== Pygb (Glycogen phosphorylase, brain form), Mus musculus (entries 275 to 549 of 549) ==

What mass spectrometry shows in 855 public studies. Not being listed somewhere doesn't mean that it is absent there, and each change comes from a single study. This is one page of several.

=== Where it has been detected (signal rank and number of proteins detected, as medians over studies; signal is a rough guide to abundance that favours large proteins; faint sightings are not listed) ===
bone marrow monocytes — no. 1300 of 4100 (1 study)
Hoxb8 progenitor cells — no. 1400 of 4800 (1 study)
fetal liver HSPCs — no. 1300 of 3800 (1 study)
neuroblastoma tumor — no. 2000 of 8200 (2 studies, 1400 to 2500)
intestinal organoids — no. 1500 of 4600 (3 studies, 850 to 1600)
C2C12 myotubes — no. 1300 of 3700 (4 studies, 730 to 1800)
KP-1 cells — no. 1300 of 3600 (1 study)
peritoneal macrophages — no. 1800 of 6800 (1 study)
pre-B cells — no. 1200 of 3000 (2 studies, 970 to 1400)
Hoxb8-derived neutrophils — no. 1400 of 3900 (1 study)
kidney cortex — no. 940 of 1800 (1 study)
kidney tubules — no. 1700 of 6100 (2 studies, 1500 to 2000)
muscle — no. 1300 of 3500 (1 study)
synovial fluid — no. 1000 of 2000 (1 study)
pancreatic cancer cells — no. 2000 of 7100 (1 study)
EpH4 cells — no. 990 of 1800 (1 study)
bone marrow neutrophils — no. 1500 of 4000 (3 studies, 1200 to 2300)
pancreatic islets — no. 1800 of 5900 (5 studies, 1200 to 2600)
preCFU-E bone marrow progenitors — no. 1600 of 4400 (1 study)
J774A.1 cells — no. 1800 of 5900 (1 study)
MII oocytes — no. 1700 of 5200 (3 studies, 1600 to 2400)
granulosa cells — no. 1400 of 3200 (1 study)
bEnd.3 cells — no. 1800 of 5300 (2 studies, 1100 to 2500)
calvaria — no. 1600 of 4600 (1 study)
leukemia stem cells — no. 1900 of 6100 (2 studies, 1300 to 2500)
KPK cells — no. 1500 of 3700 (1 study)
flexor digitorum brevis muscle — no. 1000 of 1700 (1 study)
intestinal crypts — no. 1500 of 3800 (2 studies, 1400 to 1600)
forearm bone — no. 2000 of 6400 (1 study)
AML12 cells — no. 1700 of 4100 (3 studies, 700 to 2200)
C2C12 myoblasts — no. 1100 of 1700 (1 study)
bone marrow-derived dendritic cells (Mus musculus with Murine coronavirus) — no. 1300 of 2600 (1 study)
gastruloids — no. 1900 of 5000 (1 study)
bone marrow-derived dendritic cells — no. 1400 of 2900 (2 studies, 1300 to 1600)
femur — no. 2100 of 6200 (1 study)
RAW264.7 cells (Mus musculus with Streptococcus suis) — no. 1400 of 2800 (1 study)
late 1-cell embryo — no. 2000 of 5200 (2 studies, 1700 to 2300)
late 2-cell embryo — no. 2000 of 5200 (2 studies, 1900 to 2100)
muscle satellite cells — no. 1500 of 2700 (1 study)
pelvis — no. 2200 of 6100 (1 study)
extensor digitorum longus muscle — no. 1100 of 1600 (1 study)
pulmonary artery smooth muscle cells — no. 1300 of 2200 (1 study)
hematopoietic progenitor cells — no. 2300 of 6600 (1 study)
reticulocytes — no. 1400 of 2500 (1 study)
spinal cord neural stem cells — no. 2100 of 5400 (1 study)
MEF cells — no. 2000 of 5100 (1 study)
primary myoblasts — no. 2200 of 6000 (1 study)
mammary xenograft tumor (Homo sapiens with Mus musculus) — no. 2600 of 8100 (1 study)
kidney (Mus musculus with Mouse kidney parvovirus) — no. 1400 of 2100 (1 study)
pancreatic epithelial cells — no. 2300 of 5400 (1 study)
saliva — no. 1700 of 2700 (1 study)
liver-recruited macrophages — no. 2200 of 4600 (1 study)
round spermatids — no. 2600 of 6100 (2 studies, 2200 to 3000)
small intestine epithelium — no. 2200 of 4200 (2 studies, 2000 to 2400)
hepatocytes — no. 2800 of 6600 (3 studies, 2000 to 4200)
blastocyst — no. 2300 of 4400 (3 studies, 2100 to 2700)
NCU10K cells — no. 2100 of 3600 (1 study)
embryonic stem cells — no. 2700 of 5200 (19 studies, middle half 1800 to 3200)
pluripotent stem cells — no. 3500 of 7000 (1 study)
CGR8 cells — no. 4000 of 6000 (1 study)

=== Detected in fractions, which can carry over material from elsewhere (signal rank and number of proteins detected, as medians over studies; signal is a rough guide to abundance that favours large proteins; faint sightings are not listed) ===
hippocampus, FACS-sorted mossy fiber synaptosomes — no. 59 of 2400 (1 study)
hippocampus, cytosol — no. 120 of 7800 (1 study)
gastrocnemius muscle, soluble fraction — no. 95 of 4300 (1 study)
heart left ventricle, soluble fraction — no. 94 of 3800 (1 study)
cortical neurons, membranes — no. 76 of 1900 (1 study)
Melan-A cells, extracellular vesicles — no. 54 of 830 (1 study)
spinal cord, insoluble fraction — no. 120 of 3800 (1 study)
cerebral cortex, cytosol — no. 180 of 8200 (1 study)
small intestine, extracellular vesicles — no. 62 of 900 (1 study)
brain, synaptic vesicles — no. 120 of 3100 (1 study)
cerebral cortex, synaptoneurosomes — no. 160 of 5500 (2 studies, 120 to 200)
brain, membranes — no. 140 of 3900 (3 studies, 140 to 500)
astrocytes, culture medium — no. 130 of 3400 (1 study)
brain, synaptoneurosomes — no. 160 of 4300 (1 study)
hippocampus, soluble fraction — no. 93 of 1500 (1 study)
cortical cultures, culture medium — no. 130 of 2500 (1 study)
cortical cultures, culture medium (Mus musculus with Human alphaherpesvirus 1) — no. 140 of 2600 (1 study)
cerebral cortex, synaptosomes — no. 230 of 6400 (2 studies, 220 to 240)
skeletal muscle, cytosol — no. 130 of 1500 (1 study)
urinary bladder, integral membranes — no. 140 of 1800 (1 study)
67NR cells, extracellular vesicles — no. 79 of 510 (1 study)
cerebral cortex, synaptic membranes — no. 130 of 1100 (1 study)
bone marrow, cytoplasm — no. 320 of 7300 (1 study)
hippocampus, synaptosomes — no. 240 of 3900 (6 studies, 54 to 460)
heart, decellularized extracellular matrix — no. 200 of 2600 (1 study)
hippocampus, senile plaques — no. 64 of 250 (1 study)
brown adipose tissue, mitochondria — no. 270 of 4300 (1 study)
TKE2 cells, extracellular vesicles — no. 140 of 1200 (1 study)
synaptosomes — no. 200 of 2300 (2 studies, 190 to 210)
striatum, synaptosomes — no. 380 of 7800 (1 study)
hippocampus, plaque penumbra 2 — no. 93 of 440 (1 study)
embryonic fibroblasts, cytoplasm — no. 200 of 2000 (1 study)
hippocampus, P2 membrane fraction — no. 250 of 2900 (1 study)
hippocampus, plaque penumbra 1 — no. 89 of 360 (1 study)
MH-S cells, extracellular vesicles — no. 330 of 4300 (1 study)
striatum synaptosomes, synaptosomes — no. 260 of 2500 (1 study)
heart, membranes — no. 330 of 3800 (2 studies, 150 to 500)
brain, synaptosomes — no. 240 of 1800 (1 study)
cerebral cortex, synaptic fraction — no. 250 of 1700 (1 study)
brain, extracellular vesicles — no. 220 of 1300 (5 studies, 15 to 360)
8661 pancreatic cancer cells, culture medium — no. 330 of 2600 (1 study)
iKras PDAC cells, OOPS organic phase — no. 340 of 2800 (1 study)
retina outer nuclear layer, outer nuclear layer — no. 360 of 3200 (1 study)
brain and spinal cord, myelin — no. 440 of 4400 (1 study)
brain, mitochondria — no. 330 of 2400 (3 studies, 200 to 530)
inferior colliculus, synaptosome-enriched P2 fraction — no. 470 of 4700 (1 study)
SCLC cells, extracellular vesicles — no. 330 of 2300 (1 study)
cortical neuron neurites, neurites — no. 470 of 4500 (1 study)
cultured cancer cell lines, extracellular vesicles — no. 260 of 1400 (1 study)
pancreas, soluble fraction — no. 450 of 4000 (1 study)
striatum, crude synaptosomes — no. 210 of 830 (1 study)
bone marrow-derived macrophages, culture medium — no. 260 of 1200 (1 study)
9091 pancreatic cancer cells, culture medium — no. 410 of 2700 (1 study)
striatum, extracellular vesicles — no. 220 of 790 (1 study)
forebrain, integral membranes — no. 350 of 1900 (1 study)
heart, mitochondria — no. 400 of 2500 (2 studies, 310 to 490)
lung, extracellular vesicles — no. 480 of 3600 (1 study)
retina, membranes — no. 430 of 2600 (2 studies, 220 to 630)
brain microvessels, microvascular fragments — no. 810 of 9100 (1 study)
MC38 cells, culture medium — no. 370 of 1800 (1 study)
lung, nuclear extract — no. 760 of 7400 (1 study)
C2C12 cells, cytoplasm — no. 770 of 6900 (1 study)
striatum, synaptic mitochondria — no. 300 of 1000 (1 study)
B16-F10 cells, extracellular vesicles — no. 350 of 1300 (1 study)
cortical neuron soma, soma — no. 730 of 5800 (1 study)
lung, soluble fraction — no. 430 of 1900 (1 study)
tail tendon, soluble fraction — no. 520 of 2600 (1 study)
embryonic fibroblasts, membranes — no. 630 of 3700 (1 study)
primary myoblasts, cytoplasm — no. 650 of 3800 (1 study)
lung, insoluble fraction — no. 470 of 2000 (1 study)
mesothelial cells, cytosol — no. 710 of 4200 (1 study)
dermal microvascular endothelial cells, extracellular vesicles — no. 650 of 3300 (1 study)
cerebellum, synaptic membranes — no. 620 of 3000 (1 study)
bone marrow, membranes — no. 1100 of 8900 (1 study)
hepatic stellate cells, cytosol — no. 690 of 3100 (1 study)
induced regulatory T cells, cell surface — no. 610 of 2400 (1 study)
pancreatic cancer cells, culture medium — no. 670 of 2800 (1 study)
frontal cortex, synaptosomes — no. 730 of 3000 (1 study)
striatum, synaptic membranes — no. 690 of 2700 (2 studies, 580 to 800)
neocortex, 80S ribosomes — no. 650 of 2200 (1 study)
gonadal white adipocytes, culture medium — no. 1200 of 6900 (1 study)
hippocampus, synaptic membranes — no. 770 of 2900 (1 study)
iKras PDAC cells, RNA-bound proteins (OOPS interface) — no. 750 of 2600 (1 study)
bone marrow neutrophils, neutrophil extracellular traps (Mus musculus with SFTS virus) — no. 960 of 4200 (1 study)
brain endothelial cells, extracellular vesicles — no. 1100 of 4900 (1 study)
T-cell blasts, T-cell immunological synaptosomes — no. 930 of 3300 (1 study)
bone marrow neutrophils, neutrophil extracellular traps — no. 1100 of 4600 (1 study)
T-cell blasts, exosomes — no. 910 of 3100 (1 study)
liver, post-nuclear supernatant — no. 1000 of 3800 (1 study)
small intestinal epithelial cells, cytosol — no. 1400 of 4900 (1 study)
liver, nuclear extract — no. 1800 of 6500 (1 study)
liver, cytoplasm — no. 1900 of 6600 (1 study)

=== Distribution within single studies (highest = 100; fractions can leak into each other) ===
brain 100, kidney 24, liver 20
intestinal smooth muscle 100, intestinal crypt (Paneth cell-enriched) 11, intestinal villus 5
thymus 100, spleen 83, lung 67, kidney 3
tendon 100, muscle-tendon junction 50, skeletal muscle 24
microglia 100, cultured microglia 98, BV-2 cells 44
brain 100, kidney 23, liver 20
heart 100, large intestine 88, brain 85, stomach 71, down to liver 4
dorsal spinal cord 100, sciatic nerve 58, dorsal root ganglion 57, paw skin 7
fractions of neural stem cells: cytosol 100, whole 49, nucleus 10
fractions of 4T1 cells: large extracellular vesicles 100, small extracellular vesicles 89, blebbisomes 67, 2800 g pellet 65, down to motile vesicles 13

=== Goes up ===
trametinib plus nintedanib (3 days) vs untreated, in secreted proteins in concentrated culture supernatant of mouse 9091 pancreatic cancer cells: 2.6x (n=3)
trametinib plus nintedanib (7 days) vs untreated, in secreted proteins in concentrated culture supernatant of mouse 9091 pancreatic cancer cells: 2.3x (n=3)
mTOR inhibitor (2 days) vs normal E4.5, in single pre-implantation mouse embryos: 1.7x (n=5)
mTOR inhibitor (5 days) vs normal E4.5, in single pre-implantation mouse embryos: 3.4x (n=4)
5 days after Trypanosoma brucei brucei infection vs before infection, in haptoglobin-knockout mice, in blood plasma of haptoglobin-knockout mice: 2.5x (n=4)
aged vs postnatal day 25, in brain of mice: 1.8x (n=3)
4 weeks vs 1 week of age, in brain of C57BL/6J mice: 1.5x (n=9)
sorafenib vs DMSO, in C2C12 mouse myotubes: 1.5x (n=3)
day 3 vs day 0 of reprogramming, CYLD-deficient, in mouse embryonic fibroblasts and early iPSC colonies during reprogramming with Yamanaka factors: 1.6x (n=3)
Lsd1 knockout vs wild type, in mouse CCE embryonic stem cells: 1.3x (n=4)
unilateral ureteral obstruction vs sham operation, in kidney of adult mice: 3.6x (n=5)
Slc33a1 knockout with empty vector vs Slc33a1 cDNA add-back, in Slc33a1 knockout KPK mouse lung cancer cells: 1.6x (n=3)
postnatal day 30 vs postnatal day 1, wild type, in whole lenses of postnatal day 30 C57BL/6J mice vs whole lenses of postnatal day 1 C57BL/6J mice: 1.8x (n=3)
DEN-induced tumor vs saline-treated liver, in mitochondria isolated from liver of adult C3H/HeJ mice: 12x (n=8)
DEN-induced tumor vs nontumor tissue of DEN-treated mice, in mitochondria isolated from liver of adult C3H/HeJ mice: 9x (n=9)
hepatocyte-specific HyD-LIR-Venus expression (Alb-Cre) vs HyD-LIR flox/flox control without Cre, in livers of 5-week-old HyD-LIR flox/flox mice: 9.5x
CCl4 vs olive oil control, in liver of male C57BL/6 mice: 1.8x (n=3)
hepatocyte Tsc1 knockout vs wild type, in livers of adult female mice after 24 h fasting: 1.4x (n=4)
hepatocyte Tsc1 knockout with RagA GTP vs wild type, in livers of adult female mice after 24 h fasting: 2.4x (n=4)
advanced NASH (fibrotic) vs normal, in liver of mice: 1.7x (n=8)
liver-specific Lonp1 knockout vs wild type, in liver of mice: 1.5x (n=3)
hepatocyte-specific Atg7 knockout vs control, in cytoplasmic fraction of livers from 3-month-old C57BL/6 mice: 29x
hepatocyte Atg7 knockout with p62 S351A vs control, in cytoplasmic fraction of livers from 3-month-old C57BL/6 mice: 11x
hepatocyte Atg7 knockout with p62 T352A vs control, in cytoplasmic fraction of livers from 3-month-old C57BL/6 mice: 4.5x
Ndufs4 knockout vs non-targeting control, in allograft tumors of mouse melanoma cells grown in C57BL/6 mice: 1.5x (n=4)
4F mini-oocytes (day 21) vs in vivo fully grown oocytes, in oocyte-like cells (mini-oocytes) induced in culture from mouse embryonic stem cells vs fully grown oocytes collected from ovaries of mice: 1.9x (n=3)
8F mini-oocytes (day 21) vs in vivo fully grown oocytes, in oocyte-like cells (mini-oocytes) induced in culture from mouse embryonic stem cells vs fully grown oocytes collected from ovaries of mice: 1.5x (n=3)
valinomycin with oleic acid vs valinomycin alone, in mouse NIH-3T3 fibroblasts: quantified only in Valinomycin + oleic acid (n=3)
DMXAA (4 h) vs DMSO, in serum-free conditioned medium of mouse RAW264.7 macrophage cells: 3x (n=3)
4 weeks vs 1 week of age, in spleen of C57BL/6J mice: 1.6x (n=10)
human aromatase overexpression (AROM+) vs wild type, in testis of 11-month-old male mice: 1.6x (n=3)

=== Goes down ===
Lactobacillus reuteri lysate vs untreated, day 8 of differentiation, in 3T3-L1 adipocytes differentiated in culture: 1.9x (n=4)
high-fat diet vs normal chow diet, in aorta arch of adult male Ldlr-/- mice: 1.5x (n=5)
high-fat diet vs regular chow diet, 6 months, in aorta of Ldlr-deficient mice: 2.5x (n=4)
activated vs naive, in primary B cells from mouse lymph nodes: 1.6x (n=3)
LPS and IL-4 (24 h) vs naive, in CD19+ B cells sorted from lymph nodes of adult C57BL/6 mice: 1.6x (n=3)
anti-IgM (40 h) vs naive, in B cells purified from lymph nodes of adult C57BL/6 mice: 1.5x (n=3)
anti-IgM + anti-CD40 (40 h) vs naive, in B cells purified from lymph nodes of adult C57BL/6 mice: 1.6x (n=3)
anti-IgM + anti-CD40 + IL-4 (40 h) vs naive, in B cells purified from lymph nodes of adult C57BL/6 mice: 1.7x (n=3)
anti-IgM + IL-4 (40 h) vs naive, in B cells purified from lymph nodes of adult C57BL/6 mice: 1.8x (n=3)
FOXO inhibitor vs none, both under mTOR inhibitor for 5 days, in single pre-implantation mouse embryos: 1.8x (n=4)
FOXO inhibitor vs none, both with L-carnitine under mTOR inhibitor for 2 days, in single pre-implantation mouse embryos: 1.7x (n=4)
12 weeks high-fat diet vs chow diet, in wild type, in brown adipose tissue of mice: 1.7x (n=4)
CD3/CD28 activation for 24 h vs non-stimulated, empty vector, in primary CD4+ T cells from mice transduced with an empty vector: 1.5x (n=4)
CD3/CD28 activation for 48 h vs non-stimulated, empty vector, in primary CD4+ T cells from mice transduced with an empty vector: 1.7x (n=4)
CD3/CD28 stimulation for 48 h vs not stimulated, Foxk1 knockout, in CD8+ T cells from wild-type mice: 1.8x (n=4)
neonatal vs normal-hearing adult, in cochleae of male BALB/c mice vs cochleae of adult male BALB/c mice: 1.9x (n=3)
wild-type C. rodentium-attached cells (6 dpi) vs uninfected, in EpCAM+ colonic epithelial cells sorted from distal colon of C57BL/6 mice: 2.3x (n=3)
CRM12 C. rodentium-attached cells (6 dpi) vs uninfected, in EpCAM+ colonic epithelial cells sorted from distal colon of C57BL/6 mice: 2.3x (n=3)
serum/LIF steady state vs 2iL ground state, in mouse E14Tg2a embryonic stem cells: 3.6x (n=3)
epiblast-like stem cells (72 h) vs 2iL ground state, in mouse E14Tg2a embryonic stem cells: 1.6x (n=3)
2iL to serum/LIF for 1 day vs 2iL, in mouse E14Tg2a embryonic stem cells: 1.5x (n=3)
2iL to serum/LIF for 3 days vs 2iL, in mouse E14Tg2a embryonic stem cells: 2.2x (n=3)
2iL to serum/LIF for 7 days vs 2iL, in mouse E14Tg2a embryonic stem cells: 1.8x (n=3)
XO vs XX wild type, in female 1.8 XX mouse embryonic stem cells: 1.7x (n=6)
NOD vs B6 strain background, in mouse embryonic stem cell lines cultured in 2i medium without feeders: 1.3x (n=9)
hypoxia (2% O2, 48 h) vs normoxia (20% O2), in mouse E14 embryonic stem cells cultured without feeders: 2.2x (n=2)
hypoxia (2% O2, 7 days) vs normoxia (20% O2), in mouse E14 embryonic stem cells cultured without feeders: 1.9x (n=2)
wild-type LSD1 rescue vs Lsd1 knockout, in mouse CCE embryonic stem cells: 1.4x (n=4)
8 weeks high-fat diet vs 8 weeks regular chow, in epididymal visceral white adipose tissue of mice: 4.2x (n=5)
4 weeks high-fat diet then 4 weeks chow vs 8 weeks regular chow, in epididymal visceral white adipose tissue of mice: 5.2x (n=5)
Barth syndrome model vs wild type, both given solvent, in heart tissue of mice: 2.8x (n=3)
Rbm20-R636Q homozygous (DCM) vs wild type, both given PBS, in hearts of mice: 1.4x (n=4)
wild-type Citrobacter rodentium infection vs uninfected, in intestinal epithelial cells isolated from the colon of mice: 1.6x (n=2)
high-fat diet vs normal chow diet, in liver of adult male C57BL/6J mice: 1.8x (n=2)
4 weeks vs 1 week of age, in liver of C57BL/6J mice: 1.5x (n=10)
p62 T352A knock-in vs p62 wild type, both with hepatocyte Atg7 knockout, in cytoplasmic fraction of livers from 3-month-old C57BL/6 mice: 6.4x
long-acting glucagon analogue vs vehicle, chow diet, in liver of mice: 1.7x (n=4)
high-fat diet vs low-fat diet, in liver of mice: 1.7x (n=5)
24 h activation with anti-CD3/CD28 vs resting, young mice, in naive CD4+ T cells purified from spleens of mice: 1.8x (n=3)
valinomycin vs vehicle, in mouse NIH-3T3 fibroblasts: quantified only in DMSO control (n=3)
Pkp2 conditional knockout vs control, in right ventricle of mice: 1.7x (n=5)
imiquimod with vehicle gel vs vehicle gel only, in back skin of adult mice: 1.7x (n=6)
smooth muscle-specific LRP1 knockout vs wild type, in superior mesenteric artery of 14-week-old mice: 1.8x (n=4)
high-fat diet vs control diet, in visceral white adipose tissue of adult male C57BL/6 mice: 2.3x (n=6)

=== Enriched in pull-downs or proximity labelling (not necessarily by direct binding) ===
astrocyte TurboID pull-down vs tdTomato control pull-down, both LPS-injected, in streptavidin pull-downs of biotinylated proteins from cortex of adult mice with astrocyte-specific AAV expression: 3.7x (n=3)
anti-RBM5 mouse antibody pull-down vs no-antibody control, wild type, in brain tissue of wild-type and R6/2 Huntington's disease model mice, co-immunoprecipitation: quantified only in WT RBM5 mouse Ab (n=4)
anti-RBM5 mouse antibody pull-down vs no-antibody control, R6/2 model, in brain tissue of wild-type and R6/2 Huntington's disease model mice, co-immunoprecipitation: quantified only in HD RBM5 mouse Ab (n=4)
Aldh1l1-TurboID astrocyte pull-down vs no-TurboID control pull-down, in streptavidin pull-downs from cortex of adult mice: 4.6x (n=5)
APEX2 labeling vs APEX2-negative control, in streptavidin pull-downs from medial forebrain bundle of adult mice with APEX2 expressed in dopaminergic neurons: 2.3x (n=4)
Advillin-Cre TurboID vs Cre-negative control, both given biotin water, in streptavidin pull-downs from plantar paw skin of adult mice fed biotin water: quantified only in TurboID peripheral terminals (n=9)
APEX2 labeling vs APEX2-negative control, in streptavidin pull-downs from striatum of adult mice with APEX2 expressed in dopaminergic neurons: 8.7x (n=4)

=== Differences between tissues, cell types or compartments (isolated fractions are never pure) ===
MoVes vs small EVs, in extracellular vesicles from mouse 4T1 breast cancer cells: 6x lower (n=3)
MoVes vs large EVs, in extracellular vesicles from mouse 4T1 breast cancer cells: 8.4x lower (n=3)
pericentric heterochromatin vs whole nuclei, brain, in Mus musculus brain: quantified only in brain nuclei (n=3)
isolated brain endothelial cells vs full brain tissue, in Mus musculus: 3x lower (n=4)
GFP-positive interneurons vs GFP-negative cells, both from sham mice, in Mus musculus: 2.4x lower (n=6)
GFP-positive interneurons vs GFP-negative cells, both sham, in Mus musculus: 5.5x lower (n=6)
cTECs vs mTECs, in Mus musculus: 1.7x higher (n=3)
distal vs proximal colon epithelium, in Mus musculus: 1.7x higher (n=4)
dorsal spinal cord vs dorsal root ganglia, in Mus musculus: 1.8x higher (n=6)
RFP-positive vs reporter-negative cells, in FACS-sorted cells from mouse embryonic stem cell-derived gastruloids: 1.5x higher (n=3)
heart vs skeletal muscle, in Mus musculus: 1.5x higher (n=4)
crypt region (Paneth cell-enriched) vs smooth muscle, in laser-capture microdissected regions of mouse small intestine: 7.6x lower (n=3)
kidney vs brain, in Mus musculus: 4.2x lower (n=2)
kidney vs brain, in Mus musculus: 4.4x lower (n=2)
kidney vs liver, ZT10, in Mus musculus nuclear extract: 2.7x higher (n=3)
abscess vs cortex, 4 days post infection, in Mus musculus: 2.4x lower (n=3)
liver vs brain, in Mus musculus: 5x lower (n=2)
liver vs brain, in Mus musculus: 5.1x lower (n=2)
lung vs kidney, in Mus musculus: 14x higher (n=3)
lung vs liver, ZT7, in Mus musculus nuclear extract: 3.2x higher (n=3)
lung vs liver, ZT10, in Mus musculus nuclear extract: 2.7x higher (n=3)
nucleus vs whole cell input, in mouse neural stem cells: 5.1x lower (n=4)
nucleus vs cytosol, in mouse neural stem cells: 10x lower (n=4)
sorted mast cells vs total peritoneal exudate cells, in Mus musculus: 1.7x higher (n=6)
preCFU-E vs preMegE, both wild type, in Mus musculus: 2x lower (n=3)
outer nuclear layer vs photoreceptor segments, in control mice, in Mus musculus: 3.4x higher (n=6)
epithelial cell-enriched fraction vs whole jejunum tissue, in Mus musculus: 3.1x lower (n=9)
exosomes vs parental cell lysate, in Mus musculus T-cell blasts: 2.3x lower (n=3)
tendon vs central muscle, in soleus muscle of mice, dissected into parts: 3.8x higher (n=4)
tendon vs muscle-tendon junction, in soleus muscle of mice, dissected into parts: 1.9x higher (n=4)

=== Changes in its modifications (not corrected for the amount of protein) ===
S15 phosphorylation (Q8CI94): ErbB2 knock-in with ERRα knockout vs wild type, in hearts of 15-week-old male FVB mice: 5.1x higher (n=5)